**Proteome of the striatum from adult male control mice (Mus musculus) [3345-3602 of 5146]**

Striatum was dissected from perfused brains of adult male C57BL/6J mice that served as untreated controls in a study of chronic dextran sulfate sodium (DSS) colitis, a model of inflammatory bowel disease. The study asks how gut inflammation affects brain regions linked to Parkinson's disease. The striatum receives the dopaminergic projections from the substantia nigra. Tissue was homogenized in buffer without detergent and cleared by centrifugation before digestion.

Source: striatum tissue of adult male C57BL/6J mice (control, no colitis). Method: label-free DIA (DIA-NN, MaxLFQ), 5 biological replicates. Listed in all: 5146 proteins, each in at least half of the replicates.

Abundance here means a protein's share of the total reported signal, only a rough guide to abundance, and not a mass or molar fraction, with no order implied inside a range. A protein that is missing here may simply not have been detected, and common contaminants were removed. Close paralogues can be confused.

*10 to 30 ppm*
Symbol	Accession	Protein name
Abi3	Q8BYZ1	ABI gene family member 3
Acsl4	Q9QUJ7	Long-chain-fatty-acid--CoA ligase 4
Adgrl3	Q80TS3	Adhesion G protein-coupled receptor L3
Afg1l	Q3V384	AFG1-like ATPase
Aimp2	Q8R010	Aminoacyl tRNA synthase complex-interacting multifunctional protein 2
Amt	Q8CFA2	Aminomethyltransferase, mitochondrial
Ankh	Q9JHZ2	Mineralization regulator ANKH
Aplp1	Q03157	Amyloid beta precursor like protein 1
Arhgap12	Q8C0D4	Rho GTPase-activating protein 12
Arhgap25	Q8BYW1	Rho GTPase-activating protein 25
Armc10	Q9D0L7	Armadillo repeat-containing protein 10
Ascc3	E9PZJ8	Activating signal cointegrator 1 complex subunit 3
Atp13a1	Q9EPE9	Endoplasmic reticulum transmembrane helix translocase
Azi2	Q9QYP6	5-azacytidine-induced protein 2
Bcas2	Q9D287	Pre-mRNA-splicing factor SPF27
Blvrb	Q923D2	Flavin reductase (NADPH)
Bnip1	Q6QD59	Vesicle transport protein SEC20
Bod1l	E9Q6J5	Biorientation of chromosomes in cell division protein 1-like 1
C4b	P01029	Complement C4-B
Ca1	P13634	Carbonic anhydrase 1
Cachd1	Q6PDJ1	VWFA and cache domain-containing protein 1
Ccdc177	Q3UHB8	Coiled-coil domain-containing protein 177
Cdc5l	Q6A068	Cell division cycle 5-like protein
Cdh13	Q9WTR5	Cadherin-13
Cdk17	Q8K0D0	Cyclin-dependent kinase 17
Cdkl5	Q3UTQ8	Cyclin-dependent kinase-like 5
Celf2	Q9Z0H4	CUGBP Elav-like family member 2
Chrm1	P12657	Muscarinic acetylcholine receptor M1
Cisd2	Q9CQB5	CDGSH iron-sulfur domain-containing protein 2
Clip3	B9EHT4	CAP-Gly domain-containing linker protein 3
Clpx	Q9JHS4	ATP-dependent clpX-like chaperone, mitochondrial
Cnr1	P47746	Cannabinoid receptor 1
Cog2	Q921L5	Conserved oligomeric Golgi complex subunit 2
Commd4	Q9CQ02	COMM domain-containing protein 4
Commd5	Q8R395	COMM domain-containing protein 5
Coq5	Q9CXI0	2-methoxy-6-polyprenyl-1,4-benzoquinol methylase, mitochondrial
Cpd	O89001	Carboxypeptidase D
Cpsf2	O35218	Cleavage and polyadenylation specificity factor subunit 2
Ctsa	P16675	Lysosomal protective protein
Cyp51a1	Q8K0C4	Lanosterol 14-alpha demethylase
Dennd11	Q3UHG7	DENN domain-containing protein 11
Denr	Q9CQJ6	Density-regulated protein
Dhcr7	O88455	7-dehydrocholesterol reductase
Dhx57	Q6P5D3	Putative ATP-dependent RNA helicase DHX57
Dis3	Q9CSH3	Exosome complex exonuclease RRP44
Dmxl1	Q6PNC0	DmX-like protein 1
Dnmt1	P13864	DNA (cytosine-5)-methyltransferase 1
Dock5	B2RY04	Dedicator of cytokinesis protein 5
Dph1	Q5NCQ5	2-(3-amino-3-carboxypropyl)histidine synthase subunit 1
Dstyk	Q6XUX1	Dual serine/threonine and tyrosine protein kinase
Dusp12	Q9D0T2	Dual specificity protein phosphatase 12
Eef1akmt1	Q9CY45	EEF1A lysine methyltransferase 1
Emc8	O70378	ER membrane protein complex subunit 8
Eml6	Q5SQM0	Echinoderm microtubule-associated protein-like 6
Erlin2	Q8BFZ9	Erlin-2
Ermp1	Q3UVK0	Endoplasmic reticulum metallopeptidase 1
Fam171a2	A2A699	Protein FAM171A2
Fbln1	Q08879	Fibulin-1
Fbxo31	Q3TQF0	F-box only protein 31
Fbxo4	Q8CHQ0	F-box only protein 4
Fbxw11	Q5SRY7	F-box/WD repeat-containing protein 11
Fermt3	Q8K1B8	Fermitin family homolog 3
Fnip1	Q68FD7	Folliculin-interacting protein 1
Fto	Q8BGW1	Alpha-ketoglutarate-dependent dioxygenase FTO
Fxr1	Q61584	RNA-binding protein FXR1
Fyn	P39688	Tyrosine-protein kinase Fyn
Gab2	Q9Z1S8	GRB2-associated-binding protein 2
Gas2l1	Q8JZP9	GAS2-like protein 1
Gch1	Q05915	GTP cyclohydrolase 1
Gigyf2	Q6Y7W8	GRB10-interacting GYF protein 2
Glcci1	Q8K3I9	Glucocorticoid-induced transcript 1 protein
Glyctk	Q8QZY2	Glycerate kinase
Gne	Q91WG8	Bifunctional UDP-N-acetylglucosamine 2-epimerase/N-acetylmannosamine kinase
Gns	Q8BFR4	N-acetylglucosamine-6-sulfatase
Golga1	Q9CW79	Golgin subfamily A member 1
Gpc1	Q9QZF2	Glypican-1
Gpd2	Q64521	Glycerol-3-phosphate dehydrogenase, mitochondrial
Grb10	Q60760	Growth factor receptor-bound protein 10
Grm2	Q14BI2	Metabotropic glutamate receptor 2
Grm3	Q9QYS2	Metabotropic glutamate receptor 3
Grm5	Q3UVX5	Metabotropic glutamate receptor 5
H2aj	Q8R1M2	Histone H2A.J
Hbs1l	Q69ZS7	HBS1-like protein
Heatr3	Q8BQM4	HEAT repeat-containing protein 3
Hm13	Q9D8V0	Signal peptide peptidase
Hs1bp3	Q3TC93	HCLS1-binding protein 3
Iglon5	Q8HW98	IgLON family member 5
Inpp5b	Q8K337	Type II inositol 1,4,5-trisphosphate 5-phosphatase
Irf2bp2	E9Q1P8	Interferon regulatory factor 2-binding protein 2
Itch	Q8C863	E3 ubiquitin-protein ligase Itchy
Jmy	Q9QXM1	Junction-mediating and -regulatory protein
Kbtbd3	Q8BHI4	Kelch repeat and BTB domain-containing protein 3
Kifc2	O08672	Kinesin-like protein KIFC2
Krt8	P11679	Keratin, type II cytoskeletal 8
Lancl3	Q8CD19	LanC-like protein 3
Lclat1	Q3UN02	Lysocardiolipin acyltransferase 1
Lipa	Q9Z0M5	Lysosomal acid lipase/cholesteryl ester hydrolase
Lipe	P54310	Hormone-sensitive lipase
Lmcd1	Q8VEE1	LIM and cysteine-rich domains protein 1
Lmo7	E9PYF4	LIM domain only 7
Lmtk3	Q5XJV6	Serine/threonine-protein kinase LMTK3
Lnpk	Q7TQ95	Endoplasmic reticulum junction formation protein lunapark
Lsm6	P62313	U6 snRNA-associated Sm-like protein LSm6
Lyst	P97412	Lysosomal-trafficking regulator
Magee1	Q6PCZ4	Melanoma-associated antigen E1
Mapk8ip1	Q9WVI9	C-Jun-amino-terminal kinase-interacting protein 1
Mapk8ip2	Q9ERE9	C-Jun-amino-terminal kinase-interacting protein 2
Mblac1	Q8BWY4	Metallo-beta-lactamase domain-containing protein 1
Mboat2	Q8R3I2	Membrane-bound glycerophospholipid O-acyltransferase 2
Med4	Q9CQA5	Mediator of RNA polymerase II transcription subunit 4
Mettl16	Q9CQG2	RNA N(6)-adenosine-methyltransferase METTL16
Mrpl15	Q9CPR5	Large ribosomal subunit protein uL15m
Mrpl19	Q9D338	Large ribosomal subunit protein bL19m
Mrpl39	Q9JKF7	Large ribosomal subunit protein mL39
Mrpl9	Q99N94	Large ribosomal subunit protein bL9m
Mrps11	Q9DCA2	Small ribosomal subunit protein uS11m
Mrps9	Q9D7N3	Small ribosomal subunit protein uS9m
Mrrf	Q9D6S7	Ribosome-recycling factor, mitochondrial
Msrb2	Q78J03	Methionine-R-sulfoxide reductase B2, mitochondrial
Mta1	Q8K4B0	Metastasis-associated protein MTA1
Mtch1	Q791T5	Mitochondrial carrier homolog 1
Mtcl1	Q3UHU5	Microtubule cross-linking factor 1
Mtm1	Q9Z2C5	Myotubularin
Mtr	A6H5Y3	Methionine synthase
Mtss2	Q6P9S0	Protein MTSS 2
Mycbp2	Q7TPH6	E3 ubiquitin-protein ligase MYCBP2
Nacc2	Q9DCM7	Nucleus accumbens-associated protein 2
Nadk	P58058	NAD kinase
Nap1l5	Q9JJF0	Nucleosome assembly protein 1-like 5
Nat10	Q8K224	RNA cytidine acetyltransferase
Nat8l	Q3UGX3	N-acetylaspartate synthetase
Ndufa10	Q99LC3	NADH dehydrogenase [ubiquinone] 1 alpha subcomplex subunit 10, mitochondrial
Ndufaf1	Q9CWX2	Complex I intermediate-associated protein 30, mitochondrial
Nelfa	Q8BG30	Negative elongation factor A
Ngly1	Q9JI78	Peptide-N(4)-(N-acetyl-beta-glucosaminyl)asparagine amidase
Nkiras1	Q8CEC5	NF-kappa-B inhibitor-interacting Ras-like protein 1
Nol4	P60954	Nucleolar protein 4
Nomo1	Q6GQT9	BOS complex subunit NOMO1
Nop56	Q9D6Z1	Nucleolar protein 56
Nr3c1	P06537	Glucocorticoid receptor
Nrip3	Q9JJR9	Nuclear receptor-interacting protein 3
Nucb2	P81117	Nucleobindin-2
Nup214	Q80U93	Nuclear pore complex protein Nup214
Nup62	Q63850	Nuclear pore glycoprotein p62
Odr4	Q4PJX1	Protein odr-4 homolog
Pcmtd2	Q8BHD8	Protein-L-isoaspartate O-methyltransferase domain-containing protein 2
Pde4dip	Q80YT7	Myomegalin
Pgam5	Q8BX10	Serine/threonine-protein phosphatase PGAM5, mitochondrial
Pggt1b	Q8BUY9	Geranylgeranyl transferase type-1 subunit beta
Pgs1	Q8BHF7	CDP-diacylglycerol--glycerol-3-phosphate 3-phosphatidyltransferase, mitochondrial
Phlpp1	Q8CHE4	PH domain leucine-rich repeat-containing protein phosphatase 1
Pi4k2a	Q2TBE6	Phosphatidylinositol 4-kinase type 2-alpha
Pik3r1	P26450	Phosphatidylinositol 3-kinase regulatory subunit alpha
Pin4	Q9CWW6	Peptidyl-prolyl cis-trans isomerase NIMA-interacting 4
Plcd4	Q8K3R3	1-phosphatidylinositol 4,5-bisphosphate phosphodiesterase delta-4
Plekho2	Q8K124	Pleckstrin homology domain-containing family O member 2
Plin4	O88492	Perilipin-4
Pml	Q60953	Protein PML
Pnkp	Q9JLV6	Bifunctional polynucleotide phosphatase/kinase
Polr1c	P52432	DNA-directed RNA polymerases I and III subunit RPAC1
Polr2b	Q8CFI7	DNA-directed RNA polymerase II subunit RPB2
Polr2c	P97760	DNA-directed RNA polymerase II subunit RPB3
Polr2m	Q6P6I6	DNA-directed RNA polymerase II subunit GRINL1A
Ppfia4	B8QI36	Liprin-alpha 4
Ppip5k2	Q6ZQB6	Inositol hexakisphosphate and diphosphoinositol-pentakisphosphate kinase 2
Ppp1r37	Q8BKR5	Protein phosphatase 1 regulatory subunit 37
Prkca	P20444	Protein kinase C alpha type
Prmt2	Q9R144	Protein arginine N-methyltransferase 2
Prpf4	Q9DAW6	U4/U6 small nuclear ribonucleoprotein Prp4
Prr36	E9PV26	Proline-rich 36
Prrt1	O35449	Proline-rich transmembrane protein 1
Psd3	Q2PFD7	PH and SEC7 domain-containing protein 3
Ptges2	Q8BWM0	Prostaglandin E synthase 2
Ptpn3	A2ALK8	Tyrosine-protein phosphatase non-receptor type 3
Ptprs	B0V2N1	Receptor-type tyrosine-protein phosphatase S
Pum2	Q80U58	Pumilio homolog 2
Q8C5K5	Q8C5K5	Uncharacterized protein CXorf38 homolog
Rabep2	Q91WG2	Rab GTPase-binding effector protein 2
Ranbp6	Q8BIV3	Ran-binding protein 6
Rapgef4	Q9EQZ6	Rap guanine nucleotide exchange factor 4
Rbm39	Q8VH51	RNA-binding protein 39
Rcan2	Q9JHG2	Calcipressin-2
Rmdn1	Q9DCV4	Regulator of microtubule dynamics protein 1
Rnf40	Q3U319	E3 ubiquitin-protein ligase BRE1B
Rpap1	Q80TE0	RNA polymerase II-associated protein 1
Rprd2	Q6NXI6	Regulation of nuclear pre-mRNA domain-containing protein 2
Rps6kc1	Q8BLK9	Ribosomal protein S6 kinase delta-1
Rps7	P62082	Small ribosomal subunit protein eS7
Rras	P10833	Ras-related protein R-Ras
Rras2	P62071	Ras-related protein R-Ras2
Rrbp1	Q99PL5	Ribosome-binding protein 1
Saal1	Q9D2C2	Protein SAAL1
Sap130	Q8BIH0	Histone deacetylase complex subunit SAP130
Sbno1	Q689Z5	Protein strawberry notch homolog 1
Scrib	Q80U72	Protein scribble homolog
Sec14l1	A8Y5H7	SEC14-like protein 1
Sepsecs	Q6P6M7	O-phosphoseryl-tRNA(Sec) selenium transferase
Serpine2	Q07235	Glia-derived nexin
Sez6	Q7TSK2	Seizure protein 6
Shank2	Q80Z38	SH3 and multiple ankyrin repeat domains protein 2
Shb	Q6PD21	SH2 domain-containing adapter protein B
Shoc2	O88520	Leucine-rich repeat protein SHOC-2
Slc12a2	P55012	Solute carrier family 12 member 2
Slc27a1	Q60714	Long-chain fatty acid transport protein 1
Slc6a9	P28571	Sodium- and chloride-dependent glycine transporter 1
Slc7a5	Q9Z127	Large neutral amino acids transporter small subunit 1
Slitrk1	Q810C1	SLIT and NTRK-like protein 1
Smchd1	Q6P5D8	Structural maintenance of chromosomes flexible hinge domain-containing protein 1
Smg1	Q8BKX6	Serine/threonine-protein kinase SMG1
Snrpb2	Q9CQI7	U2 small nuclear ribonucleoprotein B''
Snx18	Q91ZR2	Sorting nexin-18
Sorcs2	Q9EPR5	VPS10 domain-containing receptor SorCS2
Sord	Q64442	Sorbitol dehydrogenase
Sowaha	Q8BLS7	Ankyrin repeat domain-containing protein SOWAHA
Sowahc	Q8C0J6	Ankyrin repeat domain-containing protein SOWAHC
Spock2	Q9ER58	Testican-2
Ssr1	Q9CY50	Translocon-associated protein subunit alpha
Stag2	O35638	Cohesin subunit SA-2
Stat3	P42227	Signal transducer and activator of transcription 3
Stau1	Q9Z108	Double-stranded RNA-binding protein Staufen homolog 1
Stim2	P83093	Stromal interaction molecule 2
Stk4	Q9JI11	Serine/threonine-protein kinase 4
Stx12	Q9ER00	Syntaxin-12
Stx5	Q8K1E0	Syntaxin-5
Stx7	O70439	Syntaxin-7
Supt6h	Q62383	Transcription elongation factor SPT6
Tatdn1	Q6P8M1	Deoxyribonuclease TATDN1
Tbc1d4	Q8BYJ6	TBC1 domain family member 4
Tbc1d7	Q9D0K0	TBC1 domain family member 7
Tcp11l1	Q8BTG3	T-complex protein 11-like protein 1
Tdrd7	Q8K1H1	Tudor domain-containing protein 7
Tha1	Q6XPS7	L-threonine aldolase
Thsd7a	Q69ZU6	Thrombospondin type-1 domain-containing protein 7A
Tiam1	Q60610	Rho guanine nucleotide exchange factor TIAM1
Tm9sf3	Q9ET30	Transmembrane 9 superfamily member 3
Tm9sf4	Q8BH24	Transmembrane 9 superfamily member 4
Tmcc2	Q80W04	Transmembrane and coiled-coil domains protein 2
Tmub1	Q9JMG3	Transmembrane and ubiquitin-like domain-containing protein 1
Trmu	Q9DAT5	Mitochondrial tRNA-specific 2-thiouridylase 1
Trrap	Q80YV3	Transformation/transcription domain-associated protein
Ttc19	Q8CC21	Tetratricopeptide repeat protein 19, mitochondrial
Ttr	P07309	Transthyretin
Tub	P50586	Tubby protein
Txnrd2	Q9JLT4	Thioredoxin reductase 2, mitochondrial
U2surp	Q6NV83	U2 snRNP-associated SURP motif-containing protein
Ubr2	Q6WKZ8	E3 ubiquitin-protein ligase UBR2
Ubxn2b	Q0KL01	UBX domain-containing protein 2B
Ulk1	O70405	Serine/threonine-protein kinase ULK1
Unc45a	Q99KD5	Protein unc-45 homolog A
Urgcp	Q5NCI0	Up-regulator of cell proliferation
Usp13	Q5BKP2	Ubiquitin carboxyl-terminal hydrolase 13
Usp35	M0QWN7	Ubiquitin-specific peptidase 35
Usp39	Q3TIX9	Ubiquitin carboxyl-terminal hydrolase 39
Vars2	Q3U2A8	Valine--tRNA ligase, mitochondrial
Vps41	Q5KU39	Vacuolar protein sorting-associated protein 41 homolog
Vwa5b1	A9Z1V5	von Willebrand factor A domain-containing protein 5B1
Washc1	Q8VDD8	WASH complex subunit 1
Zfr	O88532	Zinc finger RNA-binding protein